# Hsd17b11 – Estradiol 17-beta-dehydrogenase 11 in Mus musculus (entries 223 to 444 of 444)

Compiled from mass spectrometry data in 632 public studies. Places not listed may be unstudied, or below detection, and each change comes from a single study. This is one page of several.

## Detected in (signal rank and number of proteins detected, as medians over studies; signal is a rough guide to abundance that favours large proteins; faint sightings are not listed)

hippocampal neurons: #2900 of 7300 (2 studies, 2600 to 3200)
iKras PDAC cells: #2400 of 5100 (1 study)
ventral tegmental area: #1900 of 3200 (1 study)
natural killer cells: #2300 of 4600 (2 studies, 2000 to 2600)
gastrocnemius muscle: #2300 of 4300 (2 studies, 1200 to 3300)
striatum: #2700 of 6100 (6 studies, 1400 to 3900)
embryo head: #3100 of 7400 (1 study)
soleus muscle: #2500 of 4800 (5 studies, 1700 to 3100)
diaphragm: #2800 of 6100 (1 study)
cortico-hippocampal neurons: #2200 of 3800 (1 study)
rectus femoris muscle: #1900 of 2700 (1 study)
somites: #3200 of 7500 (1 study)
hippocampal CA pyramidal cell layer: #2200 of 3800 (1 study)
back skin: #2200 of 3600 (1 study)
naive CD4+ T cells: #2300 of 3800 (2 studies, 2100 to 2500)
preMegE bone marrow progenitors: #2400 of 4200 (1 study)
dentate gyrus granule cell layer: #2300 of 3700 (1 study)
BMA3.1A7 cells: #2800 of 5500 (1 study)
fetal liver HSPCs: #2300 of 3800 (1 study)
muscle-tendon junction: #2200 of 3400 (1 study)
CD8+ T cells: #3100 of 6800 (10 studies, middle half 1800 to 3800)
hippocampal graft (Homo sapiens with Mus musculus): #3300 of 7600 (1 study)
prefrontal cortex: #2900 of 5600 (4 studies, 2600 to 3400)
MutuDC cells: #3100 of 6400 (1 study)
anterior presomitic mesoderm: #3300 of 7500 (1 study)
pancreatic epithelial cells: #2900 of 5400 (1 study)
Ba/F3 cells: #2800 of 4900 (1 study)
γδT17 cells: #3100 of 6100 (1 study)
posterior presomitic mesoderm: #3400 of 7400 (1 study)
spermatogonia: #3400 of 7300 (1 study)
cultured hippocampal neurons: #2800 of 4400 (1 study)
activated splenocytes: #3000 of 5000 (1 study)
C2C12 cells: #3600 of 7200 (1 study)
retina: #3100 of 5400 (6 studies, 2000 to 4200)
mini-oocytes: #3500 of 6000 (1 study)
activated CD4+ T cells: #3300 of 4800 (1 study)
Th17 cells: #3700 of 6000 (1 study)
cytotoxic T cells: #4000 of 6800 (2 studies, 3700 to 4400)
round spermatids: #3600 of 5200 (1 study)
primary neurons: #4900 of 9200 (1 study)
Th2 cells: #4700 of 7200 (1 study)
mammary xenograft tumor (Homo sapiens with Mus musculus): #5100 of 8300 (1 study)
cortical neurons: #5000 of 7700 (2 studies, 4800 to 5200)

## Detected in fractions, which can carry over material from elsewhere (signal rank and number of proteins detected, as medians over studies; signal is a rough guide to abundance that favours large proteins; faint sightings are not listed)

bone marrow, membranes: #170 of 8500 (1 study)
lung, extracellular vesicles: #110 of 2600 (1 study)
brain microvessels, microvascular fragments: #280 of 9100 (1 study)
kidney, integral membranes: #150 of 1700 (1 study)
intestine, integral membranes: #160 of 1900 (1 study)
lung, integral membranes: #240 of 2200 (1 study)
urinary bladder, integral membranes: #230 of 1800 (1 study)
brain, myelin: #180 of 1000 (1 study)
splenic dendritic cells, intracellular compartment: #280 of 1500 (1 study)
lung, nuclear extract: #640 of 7400 (1 study)
liver, membranes: #470 of 3500 (1 study)
spleen, integral membranes: #400 of 2200 (1 study)
splenic dendritic cells, plasma membrane: #350 of 1400 (1 study)
liver, mitochondria: #490 of 2700 (1 study)
heart, membranes: #520 of 2700 (1 study)
adipocytes, extracellular vesicles: #420 of 1800 (1 study)
liver, cytoplasm: #870 of 6600 (1 study)
J774 macrophages, light membranes: #600 of 3100 (1 study)
tail tendon, soluble fraction: #560 of 2600 (1 study)
liver, nuclear extract: #900 of 6500 (1 study)
bone marrow-derived macrophages, phagosomes: #520 of 2100 (1 study)
kidney, nuclear extract: #990 of 7200 (1 study)
brain and spinal cord, myelin: #790 of 4400 (1 study)
hippocampus, autophagic vesicles: #530 of 1800 (1 study)
intestinal organoids, mitochondria: #680 of 2700 (1 study)
brain, membranes: #850 of 3900 (3 studies, 630 to 1200)
striatum, synaptosomes: #1300 of 7800 (1 study)
mesothelial cells, membranes: #1400 of 6000 (1 study)
small intestinal epithelial cells, membranes: #1600 of 6400 (1 study)
heart left ventricle, soluble fraction: #1600 of 5500 (1 study)
hippocampus, synaptosomes: #2100 of 8100 (1 study)
cerebral cortex, synaptosomes: #2100 of 8100 (1 study)

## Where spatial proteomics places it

endoplasmic reticulum and golgi apparatus: E14TG2a cells

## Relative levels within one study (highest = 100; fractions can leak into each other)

kidney 100, liver 74, brain 20
intestinal villus 100, intestinal crypt (Paneth cell-enriched) 26, intestinal smooth muscle 25
lung 100, kidney 51, spleen 28, thymus 3
tendon 100, muscle-tendon junction 22, skeletal muscle 14
cultured microglia 100, microglia 97, BV-2 cells 13
kidney 100, liver 57, brain 17
kidney 100, lung 91, stomach 58, large intestine 52, down to heart 10
dorsal root ganglion 100, sciatic nerve 70, dorsal spinal cord 28, paw skin 17
fractions of 4T1 cells: 2800 g pellet 100, blebbisomes 60, large extracellular vesicles 33, motile vesicles 23, down to small extracellular vesicles 10

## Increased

Myc knockout vs control, in splenic follicular B cells from mice, sorted and activated in culture with anti-IgM and IL-4 for 24 h: 1.6x (n=3)
high-fat diet vs normal chow diet, in aorta arch of adult male Ldlr-/- mice: 1.9x (n=5)
high-fat diet vs regular chow diet, 6 months, in aorta of Ldlr-deficient mice: 2.2x (n=4)
rapamycin vs no rapamycin, both with anti-IgM + anti-CD40 + IL-4, in primary B cells from mouse lymph nodes, activated in culture: 1.9x (n=3)
MYCi361 vs untreated, both activated, in primary B cells from mouse lymph nodes: 1.5x (n=3)
quizartinib (24 h) vs untreated, in mouse Ba/F3 cells expressing FLT3-ITD with the insertion in the juxtamembrane domain: 2.1x (n=4)
leukemia with heterozygous mutant IL7R vs control pro/pre-B cells, in sorted CD45-intermediate B220-intermediate IgM-negative pro- and pre-B cell precursors from bone marrow of mice: 1.9x (n=3)
4 weeks vs 1 week of age, in brain of C57BL/6J mice: 1.6x (n=9)
Zbed6 knockout vs wild type, in C2C12 mouse myoblast cells: 2.2x
24 h starvation vs untreated, in cultured Kras-driven mouse cancer cells (PMXS vector control line): 1.3x (n=3)
Dot1l knockout vs wild type, in mouse CD8 T cells activated and expanded in culture for 8 days: 1.9x (n=4)
SGC-0946 vs DMSO, in mouse CD8 T cells activated and expanded in culture for 8 days: 1.5x (n=4)
CYLD-deficient vs wild-type, day 3 of reprogramming, in mouse embryonic fibroblasts and early iPSC colonies during reprogramming with Yamanaka factors: 1.5x (n=3)
epiblast-like stem cells (72 h) vs 2iL ground state, in mouse E14Tg2a embryonic stem cells: 2.3x (n=3)
2iL to serum/LIF for 3 days vs 2iL, in mouse E14Tg2a embryonic stem cells: 1.6x (n=3)
CHIR99021 only (PD0325901 withdrawn) for 1 day vs 2iL, in mouse E14Tg2a embryonic stem cells: 1.5x (n=3)
PD0325901 only (CHIR99021 withdrawn) for 1 day vs 2iL, in mouse E14Tg2a embryonic stem cells: 1.6x (n=3)
Ctu1 knockout vs control, both with 50 nM rapamycin, in mouse EPP2 pancreatic cancer cells with doxycycline-induced Cas9: 1.7x (n=5)
Elp3 knockout vs control, both with 50 nM rapamycin, in mouse EPP2 pancreatic cancer cells with doxycycline-induced Cas9: 1.6x (n=5)
50 nM rapamycin (40 h) vs DMSO in Ctu1 knockout cells, in mouse EPP2 pancreatic cancer cells with doxycycline-induced Cas9: 1.7x (n=5)
50 nM rapamycin (40 h) vs DMSO in Elp3 knockout cells, in mouse EPP2 pancreatic cancer cells with doxycycline-induced Cas9: 1.9x (n=5)
48 h vs 0 h, in mouse embryonic stem cell-derived gastruloids: 1.9x (n=3)
72 h vs 0 h, in mouse embryonic stem cell-derived gastruloids: 1.6x (n=3)
MCD knockout vs wild type, in heart of mice: 1.5x (n=3)
day 4 neutrophils vs day 0 progenitors, control cells, in neutrophils differentiated from mouse Hoxb8 cells for 4 days vs mouse Hoxb8 cell-derived progenitors, before differentiation: 5.6x (n=3)
differentiated enterocyte-like state (Wnt inhibition with IWP-2) vs crypt-like state (Wnt stimulation with CHIR99021), in mini-gut organoids grown from mouse Lgr5+ intestinal stem cells in Matrigel: 3.5x (n=3)
differentiated (Wnt inhibition, IWP-2) vs crypt-like (Wnt stimulation, CHIR99021), in mini-gut organoids grown in Matrigel from mouse Lgr5+ intestinal stem cells: 3.6x (n=3)
4-OHT-induced Cdk8 deletion (Cdk8/19 knockout) vs ethanol vehicle, in small intestinal organoids from VillinCreER T2 Cdk8 flox/flox Cdk19 knockout mice: 1.8x (n=3)
4 weeks vs 1 week of age, in kidney of C57BL/6J mice: 1.6x (n=10)
high-fat diet and L-NAME vs standard chow diet, in left ventricle of adult mice: 2.5x (n=5)
high-fat diet, L-NAME and chronic hypoxia vs standard chow diet, in left ventricle of adult mice: 1.9x (n=5)
Slc6a6 (TauT) knockout vs wild type, in Lin-negative leukemia stem cells sorted from spleens of leukemic mice: 1.8x (n=5)
CDAHFD vs regular chow, in liver of mice: 1.6x (n=6)
high-fat diet vs chow diet, both vehicle-treated, in liver tissue of adult male C57BL/6N mice on a high-fat diet vs liver tissue of adult male C57BL/6N mice on a chow diet: 1.6x (n=3)
high-fat diet alternating with ketogenic diet vs high-fat diet alone, in liver of adult male C57BL/6J mice: 1.6x (n=2)
high-fat diet vs regular chow diet, 6 months, in liver of Ldlr-deficient mice: 1.7x (n=6)
p62 T352A knock-in vs p62 wild type, both with hepatocyte Atg7 knockout, in cytoplasmic fraction of livers from 3-month-old C57BL/6 mice: 1.5x
450 mOsm/l medium vs 350 mOsm/l control, both at 37 °C, in quiescent primary lung fibroblasts from mice, grown to confluence in culture: 1.4x (n=2)
day 21 vs day 7 of osteogenic differentiation, in matrix vesicles isolated from extracellular matrix of MC3T3-E1 mouse osteoblast cultures: 1.3x (n=3)
tirapazamine-resistant subline (kept in 5 µM tirapazamine) vs parental line, in mouse MH22a hepatoma cells: 1.3x (n=3)
CpG vs mock, in MutuDC dendritic cell line from mouse: 2.7x (n=3)
Mettl9 knockout vs wild type, in neural stem cells differentiated in culture from mouse E14 embryonic stem cells: 1.9x (n=3)
beta-cell Vps41 knockout vs floxed control, in pancreatic islets of female mice: 2.1x (n=3)
beta-cell Atg7 knockout vs littermate control, in islets of Langerhans from young adult mice: 1.9x (n=3)
24 h 2D culture of primary hepatocytes vs whole liver, in primary hepatocytes isolated from liver of adult male C57BL/6NTac mice and 2D-cultured vs liver of adult male C57BL/6NTac mice: 1.6x (n=8)
IFN-γ activation vs resting, in phagosomes isolated from RAW264.7 mouse macrophages: 2.4x (n=3)
skin incision vs sham, in skin of mice: 1.6x (n=3)
early pachytene vs zygotene spermatocytes, in sorted male germ cells from mouse testis: 2.8x (n=3)
4 weeks vs 1 week of age, in spleen of C57BL/6J mice: 2.7x (n=10)
glutamatergic neuron-specific Fbxo7 knockout vs wild type, in synaptic membrane fraction from striatum of mice: 1.7x (n=3)
human aromatase overexpression (AROM+) vs wild type, in testis of 11-month-old male mice: 5.6x (n=3)
Mov10l1 conditional knockout vs littermate control, in testes of adult mice: 2.4x (n=5)
NHWD870 (4 mg/kg, 3 weeks) vs untreated, in testis of six-week-old male C57 mice: 1.7x (n=3)
pathogenic Th2 (TSLP + anti-GITR) vs classical Th2 polarisation, in HDAC1 knockout cells, in in vitro polarised CD4+ T cells from spleen and lymph nodes of mice: 1.5x (n=4)

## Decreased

LPS + IL-4 stimulation vs naive, in primary B cells from mouse lymph nodes, activated in culture: 2.5x (n=3)
activated vs naive, in primary B cells from mouse lymph nodes: 3.3x (n=3)
LPS and IL-4 (24 h) vs naive, in CD19+ B cells sorted from lymph nodes of adult C57BL/6 mice: 2x (n=3)
TLR9 ligand added vs none, in wild-type B cells stimulated with anti-IgM and anti-CD40, in splenic CD23+ B cells from mice, purified and stimulated in vitro: 1.4x (n=4)
TLR9 ligand added vs none, in Rock1 knockout B cells stimulated with anti-IgM and anti-CD40, in splenic CD23+ B cells from mice, purified and stimulated in vitro: 1.4x (n=4)
anti-CD40 + IL-4 (40 h) vs naive, in B cells purified from lymph nodes of adult C57BL/6 mice: 3.4x (n=3)
anti-IgM (40 h) vs naive, in B cells purified from lymph nodes of adult C57BL/6 mice: 2.5x (n=3)
anti-IgM + anti-CD40 (40 h) vs naive, in B cells purified from lymph nodes of adult C57BL/6 mice: 3.3x (n=3)
anti-IgM + anti-CD40 + IL-4 (40 h) vs naive, in B cells purified from lymph nodes of adult C57BL/6 mice: 5.5x (n=3)
anti-IgM + IL-4 (40 h) vs naive, in B cells purified from lymph nodes of adult C57BL/6 mice: 5.1x (n=3)
PGN4.9 nanoadjuvant vs no nanoadjuvant, in IL-4-polarised macrophages, in bone marrow-derived macrophages from C57BL/6 mice differentiated in culture with M-CSF: 1.9x (n=3)
FOXK1 overexpression vs empty vector, both activated with CD3/CD28 for 48 h, in primary CD4+ T cells from mice transduced with a Foxk1 vector vs primary CD4+ T cells from mice transduced with an empty vector: 2.1x (n=4)
late G1 (high phospho-Rb) vs G0/early G1 (low phospho-Rb), in activated OT-1 CD8 T cells expanded in culture from mouse lymph nodes, fixed and sorted by cell cycle phase: 1.8x (n=3)
CD3/CD28 stimulation for 48 h vs not stimulated, Foxk1 knockout, in CD8+ T cells from wild-type mice: 4.3x (n=4)
DSS colitis day 10 vs healthy, in decellularized extracellular matrix of colon from mice: 2.4x (n=5)
wild-type C. rodentium-attached cells (6 dpi) vs uninfected, in EpCAM+ colonic epithelial cells sorted from distal colon of C57BL/6 mice: 1.5x (n=3)
CRM12 C. rodentium-attached cells (6 dpi) vs uninfected, in EpCAM+ colonic epithelial cells sorted from distal colon of C57BL/6 mice: 1.5x (n=3)
2i + LIF medium vs serum + LIF medium, in 46C mouse embryonic stem cells: 1.9x (n=2)
catalytic-mutant LSD1 (A540E/K662A) rescue vs Lsd1 knockout, in mouse CCE embryonic stem cells: 1.3x (n=4)
4 weeks high-fat diet then 4 weeks chow vs 8 weeks regular chow, in epididymal visceral white adipose tissue of mice: 2.3x (n=5)
120 h vs 0 h, in mouse embryonic stem cell-derived gastruloids: 1.6x (n=3)
Kras G12D induction (doxycycline 24 h) vs uninduced, in organic phase (non-RNA-bound) protein fraction (OOPS) of mouse iKras pancreatic ductal adenocarcinoma cells: 1.6x (n=8)
LPS (24 h) vs untreated, in wild type cells, in immortalized adult-derived mouse microglial (IMG) cells: 1.6x (n=3)
Pam3CSK4 priming then transfected lipid IVa vs untreated, in immortalized bone-marrow-derived macrophages from mice: 2.6x (n=3)
LPS (6 h) vs untreated, in immortalized mouse macrophages (wild type): 1.6x (n=3)
LPS (24 h) vs untreated, in immortalized mouse macrophages (wild type): 1.7x (n=3)
LPS (6 h) vs untreated, in MARCKS knockout cells, in immortalized mouse macrophages with CRISPR MARCKS knockout: 1.5x (n=3)
LPS (24 h) vs untreated, in MARCKS knockout cells, in immortalized mouse macrophages with CRISPR MARCKS knockout: 1.8x (n=3)
unilateral ureteral obstruction vs sham operation, in kidney of adult mice: 8.5x (n=5)
30% caloric restriction vs ad libitum feeding, both with vehicle, in kidney of adult male C57Bl6 mice: 1.9x (n=5)
high-fat diet vs standard diet, in wild-type mice, in kidney of adult mice: 1.7x (n=4)
methionine-deprived diet vs control diet, both after ischemia-reperfusion injury, in kidney of male mice: 1.8x (n=3)
AML1-ETO-driven vs MLL-AF9-driven leukemia, in leukemia stem cell-enriched GFP+Kit+ bone marrow cells from mice transplanted with LSK cells transduced with an oncogene: 1.8x (n=4)
DEN-induced tumor vs saline-treated liver, in mitochondria isolated from liver of adult C3H/HeJ mice: 2x (n=8)
Apc/Smad4 intestinal cancer cachexia vs wild-type littermates, females, in liver of C57BL/6N-background mice: 1.7x (n=2)
Apc/Smad4 intestinal cancer cachexia vs wild-type littermates, males, in liver of C57BL/6N-background mice: 2x (n=2)
SEKI melanoma xenograft cachexia vs tumour-free controls, females, in liver of BALB/c nude mice: 1.8x (n=2)
SEKI melanoma xenograft cachexia vs tumour-free controls, males, in liver of BALB/c nude mice: 1.8x (n=2)
CCl4 vs olive oil control, in liver of male C57BL/6 mice: 1.4x (n=3)
HPRT1 DsiRNA lipid nanoparticles vs no lipid nanoparticles, wild type, in liver of mice: 2x (n=3)
hepatocyte Tsc1 knockout with RagA GTP vs wild type, in livers of adult female mice after 24 h fasting: 2.1x (n=4)
liver-specific Lonp1 knockout vs wild type, in liver of mice: 1.9x (n=3)
hepatocyte-specific Atg7 knockout vs control, in cytoplasmic fraction of livers from 3-month-old C57BL/6 mice: 1.8x
C26 tumour-bearing cachexia vs PBS control, both vehicle-treated, in liver of adult male CD2F1 mice: 1.9x (n=4)
long-acting glucagon analogue vs vehicle, chow diet, in liver of mice: 2x (n=4)
Lrrc58 knockdown vs scramble shRNA, in liver of adult male C57BL/6J mice: 1.6x (n=7)
bleomycin (21 days) vs PBS, in wild type, in lung of adult C57BL/6J mice: 1.3x (n=3)
Ndufs4 knockout vs non-targeting control, in allograft tumors of mouse melanoma cells grown in C57BL/6 mice: 2.5x (n=4)
24 h activation with anti-CD3/CD28 vs resting, young mice, in naive CD4+ T cells purified from spleens of mice: 1.9x (n=3)
chronic hypoxia vs standard chow diet (normoxia), in right ventricle of adult mice: 1.7x (n=4)
smooth muscle-specific LRP1 knockout vs wild type, in superior mesenteric artery of 14-week-old mice: 1.6x (n=4)
corneal abrasion (18 h) vs basal, in Pax6+/- mutant mice, in tears of adult male mice: 1.7x (n=5)

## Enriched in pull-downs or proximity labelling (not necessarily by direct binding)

astrocyte TurboID endfoot pull-down vs tdTomato control pull-down, both LPS-injected, in streptavidin pull-downs of biotinylated proteins from isolated cortical blood vessels of adult mice with astrocyte-specific AAV expression: quantified only in TurboID LPS (n=3)
EU-labelled vs no-EU control, 6 h of NANOG degradation, in EU-RNA click-chemistry pull-downs from mouse embryonic stem cells: quantified only in EU 6 h (n=3)
HRP-coated E. coli phagosome labeling vs unlabeled E. coli control, in phagosome lumen proximity-labeling pull-downs from immortalized mouse bone marrow-derived macrophages: quantified only in HRP E. coli (n=3)
BMAL1 pull-down vs IgG control, with benzonase, in benzonase-treated chromatin immunoprecipitates from formaldehyde-crosslinked liver of C57BL/6N mice: 2.3x (n=4)
B2 SINE 5' fragment RNA pull-down vs biotin-only pull-down, in sciatic nerve axoplasm of mice, pulled down with biotinylated RNA: 3.1x (n=3)
B2 SINE 3' fragment RNA pull-down vs biotin-only pull-down, in sciatic nerve axoplasm of mice, pulled down with biotinylated RNA: 2.3x (n=3)

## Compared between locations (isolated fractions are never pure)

MoVes vs small EVs, in extracellular vesicles from mouse 4T1 breast cancer cells: 2.5x higher (n=3)
MoVes vs large EVs, in extracellular vesicles from mouse 4T1 breast cancer cells: 1.6x lower (n=3)
pericentric heterochromatin vs whole nuclei, brain, in Mus musculus brain: quantified only in brain nuclei (n=3)
brain capillary fraction vs whole brain lysate, in Mus musculus: 8.5x higher (n=4)
isolated brain endothelial cells vs full brain tissue, in Mus musculus: 4.3x higher (n=4)
GFP-positive interneurons vs GFP-negative cells, both from sham mice, in Mus musculus: 2.2x lower (n=6)
GFP-positive interneurons vs GFP-negative cells, both sham, in Mus musculus: 2.6x lower (n=6)
dorsal spinal cord vs dorsal root ganglia, in Mus musculus: 3.4x lower (n=6)
RFP-positive vs reporter-negative cells, in FACS-sorted cells from mouse embryonic stem cell-derived gastruloids: 1.9x higher (n=3)
crypt region (Paneth cell-enriched) vs villi, in laser-capture microdissected regions of mouse small intestine: 3.6x lower (n=3)
villi vs crypts, both pair-fed, in Mus musculus: 2x higher (n=7)
kidney vs brain, in Mus musculus: 4.9x higher (n=2)
kidney vs brain, in Mus musculus: 5.7x higher (n=2)
lobule layer 8 vs lobule layer 1, in hepatocytes sorted by CD73 and E-cadherin from mouse liver: 2.6x lower (n=5)
liver vs brain, in Mus musculus: 3.7x higher (n=2)
liver vs brain, in Mus musculus: 3.3x higher (n=2)
lung vs kidney, in Mus musculus: 1.6x higher (n=3)
lung vs liver, in Mus musculus membranes: 3.9x higher (n=3)
mesangial cells vs endothelial cells, in Mus musculus: 1.8x lower (n=5)
sorted mast cells vs total peritoneal exudate cells, in Mus musculus: 2.7x higher (n=6)
preCFU-E vs preMegE, both wild type, in Mus musculus: 2.4x lower (n=3)
epithelial cell-enriched fraction vs whole jejunum tissue, in Mus musculus: 1.9x higher (n=9)
tendon vs central muscle, in soleus muscle of mice, dissected into parts: 6.9x higher (n=4)
tendon vs muscle-tendon junction, in soleus muscle of mice, dissected into parts: 4.3x higher (n=4)
thymus vs spleen, in Mus musculus: 9.4x lower (n=3)